RNA helicase (DDX3X) in Gallus gallus [A0A3Q2U0S7]

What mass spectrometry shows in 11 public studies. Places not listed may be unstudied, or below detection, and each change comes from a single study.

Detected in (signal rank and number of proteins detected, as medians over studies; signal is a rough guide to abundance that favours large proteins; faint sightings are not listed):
  DT40 cells: rank 86 of 5100 (2 studies, 60 to 110)
  bursa of Fabricius (Gallus gallus with Reticuloendotheliosis virus): rank 96 of 5600 (1 study)
  chondrogenic micromass culture: rank 220 of 5900 (1 study)
  midbrain: rank 300 of 5800 (1 study)
  brain: rank 340 of 6300 (1 study)
  breast muscle: rank 240 of 1300 (1 study)
  liver: rank 420 of 3300 (2 studies, 390 to 450)
  embryonic fibroblasts: rank 490 of 2300 (1 study)

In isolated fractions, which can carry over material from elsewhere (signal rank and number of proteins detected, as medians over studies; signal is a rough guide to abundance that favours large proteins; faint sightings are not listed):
  DT40 cells, chromatin: rank 220 of 4200 (1 study)

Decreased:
  day 15 vs day 1 of chondrogenic culture [chondrogenic micromass cultures from chicken embryonic limb bud chondroprogenitor cells]: 1.6x (n=3)
  day 6 vs day 1 of chondrogenic culture [chondrogenic micromass cultures from chicken embryonic limb bud chondroprogenitor cells]: 1.7x (n=3)

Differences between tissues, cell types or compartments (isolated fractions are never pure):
  migrasomes (collagen) vs cell body [Gallus gallus embryo cells]: 1.8x lower (n=3)
  migrasomes (trypsin) vs cell body [Gallus gallus embryo cells]: 1.9x lower (n=2)